## Lrrc40 (Leucine-rich repeat-containing protein 40), Mus musculus

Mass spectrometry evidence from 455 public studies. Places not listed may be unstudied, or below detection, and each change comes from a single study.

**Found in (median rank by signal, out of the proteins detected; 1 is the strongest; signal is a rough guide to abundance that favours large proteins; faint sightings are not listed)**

MH22a cells: rank 340 of 6300 (1 study)
NSC-34 cells: rank 540 of 6300 (1 study)
neocortex: rank 510 of 5100 (1 study)
spermatocytes: rank 630 of 7000 (1 study)
spermatogonia: rank 620 of 5900 (2 studies, 520 to 720)
embryo head: rank 710 of 7400 (1 study)
embryonic cerebral cortex: rank 740 of 6200 (2 studies, 600 to 880)
somites: rank 830 of 7500 (1 study)
N9 microglia: rank 770 of 6300 (1 study)
anterior presomitic mesoderm: rank 850 of 7500 (1 study)
immortalized macrophages: rank 740 of 4900 (1 study)
2-cell embryo: rank 520 of 2200 (1 study)
4-cell embryo: rank 660 of 3600 (2 studies, 510 to 820)
pluripotent stem cells: rank 960 of 7000 (1 study)
retinal progenitor cells: rank 800 of 4700 (1 study)
posterior presomitic mesoderm: rank 1000 of 7400 (1 study)
8-cell embryo: rank 730 of 3900 (2 studies, 610 to 850)
B16 cells: rank 900 of 5600 (1 study)
B16-F10 cells: rank 1100 of 7400 (1 study)
head: rank 960 of 5800 (1 study)
gastruloids: rank 900 of 5000 (1 study)
LLC cells: rank 940 of 5500 (1 study)
cortical astrocytes: rank 1000 of 6500 (1 study)
1-cell embryo: rank 650 of 2500 (1 study)
KPK cells: rank 800 of 3700 (1 study)
lymph node T cells: rank 1100 of 7000 (1 study)
activated splenocytes: rank 950 of 5000 (1 study)
late 2-cell embryo: rank 980 of 5200 (2 studies, 880 to 1100)
Ba/F3 cells: rank 970 of 4900 (3 studies, 950 to 1200)
ML-1 cells: rank 1200 of 7000 (1 study)
colon epithelial cells: rank 1200 of 6800 (3 studies, 940 to 2200)
embryo: rank 1100 of 5400 (2 studies, 900 to 1300)
cardiac outflow tract: rank 1200 of 6200 (1 study)
MutuDC cells: rank 1200 of 6400 (1 study)
spinal cord stem cell cultures: rank 1100 of 4900 (1 study)
LM3 cells: rank 1200 of 5800 (1 study)
cytotoxic T cells: rank 1300 of 6600 (5 studies, 940 to 1700)
blood progenitor cells: rank 1500 of 8300 (1 study)
late 1-cell embryo: rank 1200 of 5200 (2 studies, 1000 to 1400)
neural progenitor cells: rank 1100 of 4600 (2 studies, 910 to 1300)
iKras PDAC cells: rank 1200 of 5100 (1 study)
embryonic stem cells: rank 1200 of 4900 (26 studies, middle half 950 to 1500)
cortical neurons (Mus musculus with West Nile virus): rank 1200 of 4800 (1 study)
inhibitory forebrain neurons: rank 1100 of 3800 (1 study)
subcutaneous adipose tissue: rank 1700 of 8700 (1 study)
Th17 cells: rank 1200 of 4600 (2 studies, 810 to 1700)
spinal cord neural stem cells: rank 1400 of 5400 (1 study)
activated CD4+ T cells: rank 1300 of 4600 (2 studies, 890 to 1600)
visceral adipose tissue: rank 1700 of 8700 (1 study)
primary myoblasts: rank 1500 of 6000 (1 study)
KP-1 cells: rank 1200 of 3600 (1 study)
mIMCD-3 cells: rank 1400 of 5100 (2 studies, 1100 to 1700)
reticulocytes: rank 870 of 2000 (1 study)
blastocyst: rank 1300 of 4400 (3 studies, 1000 to 1400)
MII oocytes: rank 1400 of 5200 (3 studies, 1200 to 1500)
C2C12 cells: rank 1500 of 6100 (2 studies, 1500 to 1600)
ovary: rank 1700 of 6900 (2 studies, 1300 to 2000)
T cells: rank 1700 of 6800 (2 studies, 1600 to 1800)
tenocytes: rank 1600 of 6200 (1 study)
E0771 cells: rank 1600 of 6000 (1 study)
activated B cells: rank 1900 of 7800 (2 studies, 1800 to 1900)
cortex: rank 1800 of 6700 (1 study)
fetal liver HSPCs: rank 1300 of 3800 (1 study)
embryonic fibroblasts: rank 1700 of 5900 (22 studies, middle half 1300 to 2700)
lung adenocarcinoma cells: rank 1600 of 5500 (1 study)
pancreatic cancer organoids: rank 1600 of 5100 (1 study)
pancreatic epithelial cells: rank 1600 of 5400 (1 study)
CGR8 cells: rank 1700 of 6000 (1 study)
BMA3.1A7 cells: rank 1700 of 5500 (1 study)
thalamus: rank 2100 of 8800 (1 study)
glomeruli: rank 2200 of 9700 (1 study)
Neuro-2a cells: rank 1900 of 6900 (3 studies, 1500 to 2000)
cortical neurons: rank 1700 of 5800 (6 studies, 1200 to 2400)
muscle satellite cells: rank 1200 of 2700 (1 study)
neural stem cells: rank 1500 of 4000 (3 studies, 530 to 1900)
bone marrow pro/pre-B cells: rank 1500 of 4200 (1 study)
immortalized bone marrow-derived macrophages: rank 1700 of 5100 (3 studies, 960 to 2400)
CD8+ T cells: rank 1900 of 6500 (14 studies, middle half 1500 to 2100)
NIH-3T3 cells: rank 1700 of 5300 (6 studies, 1600 to 2900)
Th2 cells: rank 2000 of 7200 (2 studies, 1500 to 2600)
RAW264.7 cells: rank 1800 of 5300 (3 studies, 1500 to 1800)
3T3-L1 adipocytes: rank 1300 of 3000 (1 study)
podocytes: rank 2100 of 7400 (1 study)
neuroblastoma tumor: rank 2200 of 8200 (2 studies, 1400 to 3100)
BV-2 cells: rank 1900 of 6100 (4 studies, 1700 to 2600)
round spermatids: rank 1900 of 6100 (2 studies, 1200 to 2700)
testis: rank 2000 of 6600 (6 studies, 1100 to 3800)
thymus: rank 2200 of 7800 (3 studies, 2000 to 3200)
AML cells: rank 1900 of 5600 (1 study)
pre-B cells: rank 1400 of 3100 (1 study)
muscle stem cells: rank 2100 of 6900 (1 study)
bone marrow: rank 2200 of 7600 (2 studies, 1300 to 3100)
MPC3 cells: rank 1300 of 2500 (1 study)
B cells: rank 2100 of 6800 (2 studies, 640 to 3600)
CD4+ T cells: rank 2200 of 7100 (7 studies, 1400 to 3700)
J774A.1 cells: rank 2000 of 5900 (1 study)
Hoxb8 progenitor cells: rank 1800 of 4800 (1 study)
spleen: rank 2200 of 7000 (10 studies, middle half 2100 to 2900)
midbrain: rank 1900 of 5100 (1 study)
colon: rank 2400 of 7500 (5 studies, 1500 to 3600)
induced regulatory T cells: rank 1700 of 3800 (1 study)
tail tendon: rank 1300 of 2300 (1 study)
naive CD4+ T cells: rank 1900 of 4500 (1 study)
fibroblasts: rank 2200 of 6400 (2 studies, 2100 to 2300)
intestinal organoids: rank 2000 of 5300 (2 studies, 1900 to 2200)
NCU10K cells: rank 1700 of 3600 (1 study)
primary neurons: rank 2700 of 9200 (1 study)
MEF cells: rank 2000 of 5100 (1 study)
large intestine: rank 2400 of 7300 (1 study)
hippocampal neurons: rank 2400 of 7300 (2 studies, 2100 to 2800)
jejunum: rank 2100 of 5400 (3 studies, 1800 to 3600)
bEnd.3 cells: rank 2100 of 5300 (2 studies, 1900 to 2400)
nucleus pulposus: rank 1900 of 4300 (1 study)
cortical cultures (Mus musculus with Human alphaherpesvirus 1): rank 1900 of 4100 (1 study)
oocytes and preimplantation embryos: rank 1500 of 2600 (1 study)
hematopoietic progenitor cells: rank 2400 of 6600 (1 study)
forebrain: rank 2600 of 7600 (1 study)
skin fibroblasts: rank 2200 of 5400 (1 study)
brown adipose tissue: rank 2300 of 6000 (3 studies, 1800 to 4000)
nucleus accumbens: rank 2200 of 5400 (1 study)
intestinal crypts: rank 1900 of 4100 (1 study)
Pfa1 embryonic fibroblasts: rank 1300 of 1900 (1 study)
mini-oocytes: rank 2400 of 6000 (1 study)
Pfa1 cells: rank 2000 of 4100 (1 study)
preosteoclasts: rank 2300 of 5600 (1 study)
lung tumor-derived cells: rank 1400 of 2000 (1 study)
IMG microglial cells: rank 2700 of 7700 (2 studies, 2600 to 2900)
spleen B cells: rank 2400 of 5900 (2 studies, 2400 to 2500)
activated T cells: rank 1500 of 2300 (1 study)
colon epithelium (Mus musculus with Citrobacter rodentium): rank 2500 of 6300 (1 study)
T-cell blasts: rank 2100 of 4100 (1 study)
small cell lung cancer cells: rank 2400 of 5700 (1 study)
MIN6 cells: rank 2400 of 5600 (2 studies, 1700 to 3200)
brain: rank 2500 of 5900 (28 studies, middle half 2100 to 3000)
stomach: rank 2900 of 7700 (3 studies, 2200 to 4300)
hypothalamus: rank 2600 of 6200 (6 studies, 1600 to 3400)
prefrontal cortex: rank 2500 of 5600 (4 studies, 1900 to 3200)
cecum: rank 2100 of 4200 (1 study)
cerebral cortex: rank 2700 of 6600 (9 studies, middle half 2200 to 3200)
brain endothelial cells: rank 2800 of 7200 (1 study)
pancreatic islets: rank 2600 of 5900 (5 studies, 1200 to 3500)
alveolar macrophages: rank 2100 of 4000 (1 study)
preCFU-E bone marrow progenitors: rank 2200 of 4400 (1 study)
astrocytes: rank 2800 of 6800 (2 studies, 1800 to 3800)
gastric epithelial cells: rank 2200 of 4400 (1 study)
bone marrow-derived macrophages: rank 2700 of 6200 (7 studies, 1700 to 3100)
lung tumor: rank 2400 of 5000 (2 studies, 1600 to 3200)
cortical cultures: rank 2200 of 4200 (1 study)
full-grown oocytes: rank 2100 of 3800 (2 studies, 1400 to 2800)
preMegE bone marrow progenitors: rank 2300 of 4200 (1 study)
paw skin: rank 2900 of 6900 (2 studies, 2900 to 3000)
adipose tissue: rank 2800 of 6500 (1 study)
Hoxb8-FL cells: rank 1800 of 2600 (1 study)
gonadal adipose tissue: rank 2800 of 6400 (1 study)
Hoxb8-derived neutrophils: rank 2200 of 3900 (1 study)
striatum: rank 2700 of 5700 (7 studies, 1800 to 3200)
kidney medullary cells: rank 2300 of 4200 (1 study)
retina: rank 2800 of 6100 (5 studies, 2200 to 4500)
hippocampus: rank 2600 of 5500 (21 studies, middle half 2300 to 3000)
bone marrow monocytes: rank 2300 of 4100 (1 study)
liver: rank 2700 of 5600 (52 studies, middle half 2300 to 3200)
small intestine: rank 2800 of 6000 (2 studies, 1800 to 3800)
AML12 cells: rank 2300 of 4100 (3 studies, 2300 to 2400)
lung fibroblasts: rank 3000 of 7100 (1 study)
cerebellum: rank 2900 of 6300 (6 studies, 1800 to 3900)
spinal cord macrophages: rank 3300 of 8400 (1 study)
right atrium: rank 2700 of 5500 (2 studies, 2500 to 3000)
macrophages: rank 2800 of 5500 (2 studies, 1800 to 3700)
pancreatic cancer cells: rank 3200 of 7100 (1 study)
proximal colon: rank 2900 of 5900 (1 study)
heart left ventricle: rank 2700 of 5100 (1 study)
distal colon: rank 2900 of 6000 (1 study)
lung neutrophils: rank 2500 of 4200 (1 study)
synovial fluid cells: rank 2100 of 3100 (1 study)
reprogrammed hepatocytes: rank 2400 of 3800 (1 study)
neural retina: rank 3000 of 6200 (2 studies, 2900 to 3100)
muscle: rank 2300 of 3500 (1 study)
ventral tegmental area: rank 2200 of 3200 (1 study)
left atrium: rank 2800 of 5300 (2 studies, 2600 to 3000)
olfactory bulb: rank 2800 of 5200 (2 studies, 1900 to 3700)
cortico-hippocampal neurons: rank 2500 of 4000 (1 study)
kidney glomerulus: rank 3700 of 8800 (1 study)
γδT17 cells: rank 3100 of 6100 (1 study)
kidney: rank 3000 of 5900 (14 studies, middle half 2800 to 3400)
hepatoma cells: rank 3700 of 8600 (1 study)
ileum: rank 3100 of 6100 (1 study)
microglia: rank 3200 of 6500 (6 studies, 330 to 5800)
bone marrow neutrophils: rank 2600 of 4100 (2 studies)
Hepa 1-6 cells: rank 3200 of 6100 (2 studies, 3000 to 3300)
heart: rank 2900 of 5200 (10 studies, middle half 2600 to 3400)
mast cells: rank 3300 of 6600 (1 study)
Paneth cells: rank 2800 of 4600 (1 study)
splenic red pulp macrophages: rank 3300 of 6400 (1 study)
submandibular gland: rank 2500 of 3600 (1 study)
frontal cortex: rank 3100 of 5400 (2 studies, 2300 to 3900)
CLU177 cells: rank 2700 of 4100 (1 study)
blood myeloid cells: rank 3300 of 6000 (1 study)
Paneth cells (Mus musculus with Salmonella enterica): rank 2800 of 4600 (1 study)
intestine: rank 3700 of 7600 (3 studies, 2200 to 3700)
sublingual gland: rank 2600 of 3900 (1 study)
lung: rank 3500 of 6600 (11 studies, middle half 3100 to 3900)
calvarial osteoblasts: rank 3000 of 4800 (1 study)
pancreas: rank 3800 of 7400 (2 studies, 3500 to 4000)
hepatocytes: rank 3800 of 7700 (2 studies, 3300 to 4400)
skeletal muscle: rank 3800 of 7500 (2 studies, 3200 to 4400)
pericytes: rank 3200 of 5000 (1 study)
left ventricle: rank 3100 of 4800 (2 studies, 3000 to 3200)
colon (Mus musculus with Citrobacter rodentium): rank 3100 of 4700 (1 study)
cultured microglia: rank 3800 of 7000 (1 study)
peritoneal macrophages: rank 3800 of 6800 (1 study)
right ventricle: rank 3200 of 5000 (2 studies, 3100 to 3400)
thoracic aorta: rank 4100 of 7900 (1 study)
forearm bone: rank 3700 of 6400 (1 study)
epididymal white adipose tissue: rank 3600 of 6100 (2 studies, 3200 to 4000)
pelvis: rank 3600 of 6100 (1 study)
gonadal white adipocytes: rank 4100 of 7600 (1 study)
glomerulus: rank 3700 of 6300 (3 studies, 3600 to 4900)
marginal zone B cells: rank 3300 of 4900 (1 study)
splenic marginal zone B cells: rank 3300 of 4900 (1 study)
femur: rank 3800 of 6200 (1 study)
intestinal epithelial cells: rank 4100 of 7300 (1 study)
sciatic nerve: rank 4100 of 7000 (3 studies, 4100 to 4200)
subcutaneous white adipose tissue: rank 3900 of 6100 (3 studies, 2900 to 4200)
liver sinusoidal endothelial cells: rank 4100 of 6500 (1 study)
kidney tubules: rank 4200 of 6600 (1 study)
bone marrow inflammatory monocytes: rank 4300 of 6700 (1 study)
dorsal root ganglion: rank 5300 of 8800 (2 studies, 5200 to 5500)

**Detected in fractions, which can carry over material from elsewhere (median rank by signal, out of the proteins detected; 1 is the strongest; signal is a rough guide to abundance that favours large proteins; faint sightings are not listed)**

embryonic stem cells, nucleus: rank 680 of 3100 (1 study)
pluripotent stem cells, chromatin: rank 1200 of 5600 (1 study)
embryonic stem cells, chromatin: rank 1200 of 5700 (2 studies, 1000 to 1500)
C2C12 cells, cytoplasm: rank 1400 of 6900 (1 study)
bone marrow, membranes: rank 1800 of 8500 (1 study)
stem cells, chromatin: rank 1300 of 4600 (1 study)
bone marrow, cytoplasm: rank 2100 of 7300 (1 study)
cerebral cortex, synaptoneurosomes: rank 2300 of 8600 (1 study)
hippocampus, cytosol: rank 2200 of 7800 (1 study)

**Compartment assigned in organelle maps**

cytoplasm: liver

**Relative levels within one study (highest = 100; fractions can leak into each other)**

BV-2 cells 100, microglia 29, cultured microglia 21
bone marrow 100, spleen 95, small intestine 77, brain 68, down to heart 20
paw skin 100, dorsal spinal cord 75, sciatic nerve 52, dorsal root ganglion 37
fractions of neural stem cells: whole 100, cytosol 90, nucleus 47
fractions of 4T1 cells: blebbisomes 100, small extracellular vesicles 98, large extracellular vesicles 95, motile vesicles 37, down to 2800 g pellet 25

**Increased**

LPS + IL-4 stimulation vs naive, in primary B cells from mouse lymph nodes, activated in culture: 2× (n=3)
activated vs naive, in primary B cells from mouse lymph nodes: 2.3× (n=3)
LPS and IL-4 (24 h) vs naive, in CD19+ B cells sorted from lymph nodes of adult C57BL/6 mice: 1.5× (n=3)
anti-CD40 (40 h) vs naive, in B cells purified from lymph nodes of adult C57BL/6 mice: 1.8× (n=3)
anti-CD40 + IL-4 (40 h) vs naive, in B cells purified from lymph nodes of adult C57BL/6 mice: 2.2× (n=3)
anti-IgM (40 h) vs naive, in B cells purified from lymph nodes of adult C57BL/6 mice: 3.6× (n=3)
anti-IgM + anti-CD40 (40 h) vs naive, in B cells purified from lymph nodes of adult C57BL/6 mice: 3.9× (n=3); this study has 2 more such comparisons
blastocyst vs full-grown oocyte, in blastocysts from C57BL/6J female x PWK/PhJ male mice, cultured in vitro from 8-cell embryos vs full-grown oocytes of C57BL/6J female mice: 2.3× (n=2)
CD3/CD28 stimulation for 48 h vs not stimulated, Foxk1 knockout, in CD8+ T cells from wild-type mice: 2.3× (n=4)
day 3 vs day 0 of reprogramming, CYLD-deficient, in mouse embryonic fibroblasts and early iPSC colonies during reprogramming with Yamanaka factors: 1.7× (n=3)
untreated culture for 12 h vs 0 h, in cultured early preimplantation embryos of mice: 2× (n=2)
Pam3CSK4 (100 ng/mL, 6 h) vs untreated, in immortalized bone-marrow-derived macrophages from mice: 1.6× (n=3)
Pam3CSK4 priming then transfected Kdo2-lipid A vs untreated, in immortalized bone-marrow-derived macrophages from mice: 1.9× (n=3)
Pam3CSK4 priming then transfected lipid IVa vs untreated, in immortalized bone-marrow-derived macrophages from mice: 1.5× (n=3)
ethanol vs untreated, in wild-type cells, in mouse kidney medullary (KM) cells: 2.7× (n=3)
Apc/Smad4 intestinal cancer cachexia vs wild-type littermates, females, in liver of C57BL/6N-background mice: 1.4× (n=2)
4F mini-oocytes (day 21) vs in vivo fully grown oocytes, in oocyte-like cells (mini-oocytes) induced in culture from mouse embryonic stem cells vs fully grown oocytes collected from ovaries of mice: 2.2× (n=3)
8F mini-oocytes (day 21) vs in vivo fully grown oocytes, in oocyte-like cells (mini-oocytes) induced in culture from mouse embryonic stem cells vs fully grown oocytes collected from ovaries of mice: 2× (n=3)
Mov10l1 conditional knockout vs littermate control, in testes of adult mice: 1.7× (n=5)

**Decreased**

rapamycin vs no rapamycin, both with anti-IgM + anti-CD40 + IL-4, in primary B cells from mouse lymph nodes, activated in culture: 1.9× (n=3)
mTOR inhibitor (5 days) vs normal E4.5, in single pre-implantation mouse embryos: 1.7× (n=4)
4 weeks vs 1 week of age, in brain of C57BL/6J mice: 2.1× (n=9)
wild-type C. rodentium-attached cells (6 dpi) vs uninfected, in EpCAM+ colonic epithelial cells sorted from distal colon of C57BL/6 mice: 1.6× (n=3)
CRM12 C. rodentium-attached cells (6 dpi) vs uninfected, in EpCAM+ colonic epithelial cells sorted from distal colon of C57BL/6 mice: 1.8× (n=3)
ZNG1 mutant vs wild type, both with Beng50, in cultured mouse cells with mutant ZNG1 vs cultured mouse cells with wild-type ZNG1: 1.7× (n=4)
CYLD-deficient vs wild-type, day 3 of reprogramming, in mouse embryonic fibroblasts and early iPSC colonies during reprogramming with Yamanaka factors: 1.8× (n=3)
CYLD-deficient vs wild-type, day 4 of reprogramming, in mouse embryonic fibroblasts and early iPSC colonies during reprogramming with Yamanaka factors: 1.7× (n=3)
cycloheximide (12 h) vs untreated (12 h), in cultured early preimplantation embryos of mice: 2.2× (n=2)
Lrrc58 siRNA A vs scramble siRNA, in primary hepatocytes isolated from mouse liver, cultured: 1.5× (n=5)
Lrrc58 siRNA B vs scramble siRNA, in primary hepatocytes isolated from mouse liver, cultured: 1.8× (n=5)
postnatal day 1 vs embryonic day 15.5, wild type, in whole lenses of postnatal day 1 C57BL/6J mice vs whole lenses of embryonic day 15.5 C57BL/6J mice: 1.3× (n=3)
cisplatin-treated alveolar lesions vs vehicle-treated central lesions, in microdissected small cell lung cancer tumor areas from formalin-fixed lungs of RPF genetically engineered mice: 4.2× (n=3)
tirapazamine-resistant subline (kept in 5 µM tirapazamine) vs parental line, in mouse MH22a hepatoma cells: 1.5× (n=3)
postnatal day 15 vs day 10, in oocytes isolated from mouse ovaries: 1.5× (n=6)
4 weeks vs 1 week of age, in spleen of C57BL/6J mice: 1.5× (n=10)

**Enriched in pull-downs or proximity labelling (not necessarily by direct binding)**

Myc-BirA*-TRIM9 deltaRING pull-down vs Myc-BirA* alone, in streptavidin pull-downs of biotinylated proteins from cultured mouse embryonic cortical neurons: 2.5× (n=2)
RACK2 pull-down vs beads without RACK2, both with 10 uM KIKIC peptide, in pull-downs with avidin beads from mouse liver lysate: 2.2× (n=2)

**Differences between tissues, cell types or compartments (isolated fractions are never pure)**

MoVes vs small EVs, in extracellular vesicles from mouse 4T1 breast cancer cells: 2.4× lower (n=3)
MoVes vs large EVs, in extracellular vesicles from mouse 4T1 breast cancer cells: 3× lower (n=3)
isolated brain endothelial cells vs full brain tissue, in Mus musculus: 2.7× lower (n=4)
dorsal spinal cord vs dorsal root ganglia, in Mus musculus: 2× higher (n=6)
nucleus vs whole cell input, in mouse neural stem cells: 2.1× lower (n=4)
nucleus vs cytosol, in mouse neural stem cells: 2× lower (n=4)
pDC vs cDC1, in Mus musculus: 2.4× lower (n=4)
thymus vs spleen, in Mus musculus: 1.9× higher (n=3)

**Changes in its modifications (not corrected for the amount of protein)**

S37 phosphorylation (Q9CRC8): MEK inhibitor vs DMSO, in mouse Ba/F3 pro-B cells expressing JAK2 V617F: quantified only in DMSO (n=4)
S37 phosphorylation (Q9CRC8): 32 °C vs 37 °C, both in 350 mOsm/l medium, in quiescent primary lung fibroblasts from mice, grown to confluence in culture: 1.4× lower (n=2)
S71 phosphorylation (Q9CRC8): cisplatin (5 µM, 4 h) vs untreated, in mouse embryonic stem cells grown in SILAC medium: 2× lower (n=6)